RAB3GAP1 (Rab3 GTPase-activating protein catalytic subunit), Gallus gallus [E1BT09]

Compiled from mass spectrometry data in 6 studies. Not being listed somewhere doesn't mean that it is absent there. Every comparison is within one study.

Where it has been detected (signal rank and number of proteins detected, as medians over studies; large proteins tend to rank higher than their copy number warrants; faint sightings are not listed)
bursa of Fabricius (Gallus gallus with Reticuloendotheliosis virus) [rank 1400 of 5600 (1 study)]
DT40 cells [rank 2100 of 6100 (1 study)]
brain [rank 2500 of 6300 (1 study)]
chondrogenic micromass culture [rank 2700 of 5900 (1 study)]
liver [rank 2700 of 5300 (1 study)]
midbrain [rank 2900 of 5800 (1 study)]

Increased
day 15 vs day 1 of chondrogenic culture [chondrogenic micromass cultures from chicken embryonic limb bud chondroprogenitor cells]: 1.6x (n=3)